== Dmel\CG4198 (Uncharacterized protein, isoform B) in Drosophila melanogaster ==

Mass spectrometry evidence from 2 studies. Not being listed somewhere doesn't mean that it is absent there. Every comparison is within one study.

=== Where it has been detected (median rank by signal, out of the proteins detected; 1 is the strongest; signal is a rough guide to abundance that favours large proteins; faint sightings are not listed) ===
  testis | rank 1300 of 5700 (1 study)

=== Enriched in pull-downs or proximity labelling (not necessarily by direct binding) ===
  UV crosslinked vs non-crosslinked, in oligo-dT polyA+ RNA pull-downs from Drosophila S2 cells: quantified only in UV (n=3)
  formaldehyde crosslinked vs non-crosslinked, in oligo-dT polyA+ RNA pull-downs from Drosophila S2 cells: quantified only in FA (n=3)